== Arabidopsis thaliana Probable histone H2A variant 2 (At2g38810) ==

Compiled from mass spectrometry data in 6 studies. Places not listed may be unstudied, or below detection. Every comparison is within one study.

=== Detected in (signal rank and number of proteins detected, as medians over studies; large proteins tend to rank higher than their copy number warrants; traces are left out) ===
  seed	#110 of 7800 (1 study)
  seedling (Arabidopsis thaliana with Actinacidiphila bryophytorum)	#380 of 2400 (1 study)
  seedling (Arabidopsis thaliana with Actinacidiphila cocklensis)	#420 of 2400 (1 study)
  leaf epidermis (Arabidopsis thaliana with Fusarium graminearum)	#2000 of 3600 (1 study)

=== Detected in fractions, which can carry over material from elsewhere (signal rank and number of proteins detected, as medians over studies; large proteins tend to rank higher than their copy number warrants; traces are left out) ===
  shoot, thylakoids	#720 of 2600 (1 study)

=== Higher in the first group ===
  pNHP1 line vs wild type — leaves of 28-day-old Arabidopsis thaliana plants — 2-fold (n=3)
  pNHP2 line vs wild type — leaves of 28-day-old Arabidopsis thaliana plants — 2-fold (n=3)

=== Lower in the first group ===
  cold (5 °C, 7 days) in the dark vs 20 °C at standard light, both with dexamethasone — leaves of hydroponically grown Arabidopsis thaliana plants carrying dexamethasone-inducible HvCKX2 (DEX:CKX) — 2.5-fold